SAUSA300_2398 (Putative membrane protein) in Staphylococcus aureus

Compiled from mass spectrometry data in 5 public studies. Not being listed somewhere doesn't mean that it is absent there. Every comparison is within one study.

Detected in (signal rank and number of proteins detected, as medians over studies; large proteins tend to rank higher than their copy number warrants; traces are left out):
cultured cells	#680 of 1700 (4 studies, 530 to 900)

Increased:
16 h vs 3 h of growth [cells of Staphylococcus aureus USA300 LAC grown in TSB]: 1.6x (n=4)
growth in milk vs growth on BHI [Staphylococcus aureus JE2 (MRSA) cultures grown on agar]: 2.2x (n=5)
growth in milk vs growth on bovine serum [Staphylococcus aureus JE2 (MRSA) cultures grown on agar]: 3.5x (n=5)

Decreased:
6 µM L15 (5 h) vs DMSO [Staphylococcus aureus USA300 Lac (JE2) cells]: 12x (n=4)